IGLV1-47, Immunoglobulin lambda variable 1-47, Homo sapiens

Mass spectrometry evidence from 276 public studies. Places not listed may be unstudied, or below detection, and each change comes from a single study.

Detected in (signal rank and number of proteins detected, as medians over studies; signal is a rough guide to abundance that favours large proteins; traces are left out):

* surgical drain fluid	no. 52 of 1700 (1 study)
* tear fluid	no. 78 of 2400 (7 studies, 42 to 1500)
* bronchoalveolar lavage fluid (Homo sapiens with Severe acute respiratory syndrome coronavirus 2)	no. 64 of 720 (1 study)
* amniotic fluid	no. 100 of 1700 (2 studies, 100 to 110)
* follicular fluid	no. 66 of 590 (2 studies, 47 to 84)
* gingival crevicular fluid (Homo sapiens with microbial community)	no. 170 of 2500 (1 study)
* aortic valve	no. 230 of 3800 (1 study)
* synovial fluid	no. 84 of 490 (1 study)
* feces	no. 96 of 610 (1 study)
* dermal interstitial fluid	no. 140 of 1300 (1 study)
* blood serum	no. 72 of 310 (27 studies, middle half 64 to 92)
* lung adenocarcinoma	no. 300 of 4800 (2 studies, 270 to 320)
* bronchoalveolar lavage fluid	no. 140 of 910 (3 studies, 96 to 150)
* blood plasma	no. 82 of 330 (59 studies, middle half 64 to 100)
* saliva	no. 140 of 780 (4 studies, 130 to 220)
* nasal secretions	no. 190 of 1400 (1 study)
* trigeminal ganglion	no. 250 of 2300 (1 study)
* aqueous humor	no. 150 of 740 (6 studies, 93 to 230)
* bile	no. 250 of 2000 (2 studies, 230 to 270)
* skull	no. 320 of 3300 (1 study)
* blood plasma (Homo sapiens with Severe acute respiratory syndrome coronavirus 2)	no. 95 of 290 (1 study)
* cerebrospinal fluid	no. 180 of 1000 (15 studies, middle half 160 to 290)
* carotid atherosclerotic plaque	no. 380 of 4400 (1 study)
* urine	no. 270 of 1700 (6 studies, 100 to 420)
* ovary	no. 310 of 2300 (1 study)
* thoracic aorta	no. 580 of 6800 (1 study)
* gingival crevicular fluid	no. 230 of 880 (1 study)
* gastric tumor stroma	no. 310 of 1500 (1 study)
* breast	no. 280 of 1100 (2 studies, 190 to 370)
* exhaled breath condensate	no. 150 of 270 (1 study)
* vitreous humor	no. 220 of 600 (2 studies, 190 to 260)
* sputum	no. 310 of 960 (5 studies, 200 to 460)
* sonicate fluid	no. 470 of 1900 (2 studies, 59 to 870)
* stool	no. 220 of 370 (1 study)
* lung	no. 1100 of 8800 (3 studies, 880 to 3500)
* wound fluid	no. 330 of 750 (1 study)
* liver metastasis	no. 1000 of 7000 (1 study)
* kidney stone	no. 240 of 400 (1 study)
* subcutaneous adipose tissue	no. 850 of 4800 (2 studies, 460 to 1200)
* meninges	no. 750 of 3100 (1 study)
* melanoma	no. 1100 of 6100 (2 studies, 360 to 1800)
* uterine fluid	no. 670 of 2400 (1 study)
* oral squamous cell carcinoma	no. 940 of 4600 (1 study)
* medulloblastoma	no. 1300 of 8200 (1 study)
* kidney cortex	no. 450 of 960 (1 study)
* medulloblastoma tumor	no. 1300 of 8300 (1 study)
* lymph node perfusate	no. 590 of 1500 (1 study)
* skin	no. 910 of 3400 (7 studies, 210 to 1900)
* colon submucosa/wall	no. 910 of 3000 (1 study)
* lung tumor	no. 1400 of 6600 (3 studies, 470 to 2800)
* blood	no. 800 of 2100 (2 studies, 100 to 1500)
* colorectal adenoma	no. 1300 of 5200 (2 studies, 830 to 1800)
* tonsil	no. 860 of 2200 (1 study)
* thyroid	no. 840 of 2000 (2 studies, 740 to 940)
* pancreatic tumor	no. 990 of 2600 (3 studies, 930 to 3200)
* pancreatic tumor stroma	no. 880 of 1900 (1 study)
* gastric tumor tissue immune cells	no. 810 of 1600 (1 study)
* outer annulus fibrosus	no. 780 of 1500 (1 study)
* gastric tumor tissue	no. 820 of 1500 (1 study)
* right ventricle myocardium	no. 1100 of 2600 (1 study)
* lymph node	no. 1000 of 2000 (1 study)
* thyroid gland	no. 1400 of 4100 (2 studies, 810 to 2100)
* colon	no. 1600 of 4400 (4 studies, 1200 to 2400)
* head and neck squamous cell carcinoma tumor	no. 2300 of 9200 (1 study)
* ovarian tumor	no. 2100 of 7700 (2 studies)
* pancreas	no. 1600 of 4200 (2 studies, 1400 to 1900)
* esophagus	no. 1500 of 3400 (3 studies, 1400 to 2000)
* appendix	no. 1100 of 2000 (1 study)
* left ventricle	no. 2000 of 6200 (3 studies, 1000 to 3500)
* pancreatic stroma	no. 1900 of 5300 (1 study)
* epithelium overlying fibroblastic foci	no. 1300 of 2500 (1 study)
* placenta	no. 1200 of 2000 (2 studies, 1000 to 1300)
* breast tumor	no. 1900 of 4900 (3 studies, 740 to 2100)
* fibroblastic foci	no. 1400 of 2700 (1 study)
* skeletal muscle	no. 1700 of 3700 (6 studies, 420 to 3100)
* anterior lens capsule	no. 2000 of 5500 (1 study)
* rectal cancer	no. 1800 of 4000 (1 study)
* heart	no. 1900 of 4300 (2 studies, 1700 to 2100)
* myocardium	no. 1500 of 2800 (1 study)
* liver	no. 2200 of 5700 (6 studies, 1300 to 3800)
* intestine	no. 1500 of 2600 (1 study)
* prostate	no. 1800 of 3800 (2 studies, 310 to 3300)
* skeletal muscle fibers	no. 1400 of 2100 (2 studies, 1300 to 1500)
* colon goblet cells	no. 2600 of 6800 (1 study)
* brain	no. 2500 of 6300 (1 study)
* adrenal gland	no. 2700 of 6900 (2 studies, 1700 to 3600)
* high-grade glioma	no. 2200 of 4600 (1 study)
* colorectal tumor	no. 3000 of 8000 (2 studies, 2000 to 4000)
* pleura	no. 2500 of 5500 (1 study)
* kidney	no. 1700 of 2500 (1 study)
* ovarian carcinoma	no. 2300 of 4400 (1 study)
* right atrial appendage	no. 2300 of 3900 (1 study)
* honeycomb cyst airway	no. 2200 of 3500 (1 study)
* exocrine pancreas parenchyma	no. 3000 of 5900 (1 study)
* right atrium	no. 3100 of 5200 (1 study)
* white matter	no. 4700 of 6900 (1 study)

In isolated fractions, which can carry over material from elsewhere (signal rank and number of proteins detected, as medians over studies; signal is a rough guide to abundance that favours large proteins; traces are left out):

* blood serum, extracellular vesicles (Homo sapiens with Mycobacterium tuberculosis)	no. 73 of 390 (1 study)
* blood serum, extracellular vesicles	no. 90 of 580 (2 studies, 81 to 99)
* ascites, extracellular vesicles	no. 180 of 2400 (2 studies, 120 to 240)
* amniotic fluid, extracellular vesicles	no. 220 of 3400 (2 studies, 120 to 330)
* blood plasma, extracellular vesicles	no. 110 of 780 (10 studies, middle half 59 to 160)
* blood plasma, perchloric acid-soluble fraction	no. 130 of 660 (1 study)
* ascites, soluble fraction	no. 100 of 380 (1 study)
* blood serum, depleted of abundant proteins	no. 160 of 750 (2 studies, 95 to 220)
* bone marrow, extracellular vesicles	no. 180 of 950 (1 study)
* saliva, extracellular vesicles	no. 210 of 1100 (1 study)
* blood plasma, depleted of abundant proteins	no. 220 of 1100 (11 studies, middle half 140 to 270)
* cerebrospinal fluid, extracellular vesicles	no. 310 of 1300 (1 study)

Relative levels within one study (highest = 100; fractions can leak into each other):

* fractions of blood plasma: whole 100, extracellular vesicles 62, depleted of abundant proteins 1
* gastric tumor stroma 100, gastric tumor tissue immune cells 28, gastric tumor tissue 28

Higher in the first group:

* toxic epidermal necrolysis vs healthy skin [pan-cytokeratin-positive keratinocytes laser-microdissected from FFPE skin biopsies of people]: 3.6× (n=5)
* STIL vs FOXJ1-negative epithelium [laser-microdissected epithelial cells from human fallopian tube lesions and high-grade serous carcinoma]: 2.4× (n=8)
* cerebral amyloid angiopathy vs non-demented controls (Braak 0-3) [frontal cortex tissue homogenates from human donors]: 1.8× (n=5)
* Crohn's disease vs healthy control [intestinal biopsies (ileum or colon) from newly diagnosed, treatment-naive patients and healthy controls]: 2.5× (n=67)
* primary ciliary dyskinesia vs cystic fibrosis before therapy [sputum of adults and adolescents]: 1.6× (n=29)
* CKD stage 5 vs healthy controls [urine of adult people]: 3.6× (n=6)
* CKD stage 5 vs CKD stage 1 [urine of adult people]: 2.5× (n=9)

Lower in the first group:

* adrenocortical tumour vs normal adrenal tissue [adrenal gland tissue from children]: 1.7× (n=32)
* 7 days storage vs immediate processing, citrate tube [large extracellular vesicles isolated from blood plasma of healthy adults]: 4.5× (n=3)
* 2 days after wounding vs 1 day after wounding [full-thickness skin biopsies from leg wounds of healthy older adults]: 1.6× (n=14)
* abrocitinib 4 weeks vs before treatment, lesional skin [skin tape strips from adults with moderate-to-severe atopic dermatitis, abrocitinib arm]: 2.7× (n=11)

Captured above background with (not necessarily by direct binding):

* streptolysin O pull-down vs GFP alone, undiluted plasma [Strep-Tactin pull-downs from pooled human blood plasma]: 63× (n=3, technical repeats)
* C5a peptidase pull-down vs GFP alone, undiluted plasma [Strep-Tactin pull-downs from pooled human blood plasma]: 19× (n=3, technical repeats)
* streptolysin O pull-down vs GFP alone, plasma diluted to 50% [Strep-Tactin pull-downs from pooled human blood plasma]: 72× (n=3, technical repeats)
* C5a peptidase pull-down vs GFP alone, plasma diluted to 50% [Strep-Tactin pull-downs from pooled human blood plasma]: 22× (n=3, technical repeats)

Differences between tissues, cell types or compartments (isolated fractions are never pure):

* EV-rich SEC fraction vs bulk protein SEC fraction [Homo sapiens ascites]: 6.9× lower (n=12)
* tumor cell regions vs cancer-associated fibroblast regions [Homo sapiens]: 3.5× lower (n=3)
* stroma vs tumor epithelium [Homo sapiens]: 9.3× higher (n=15)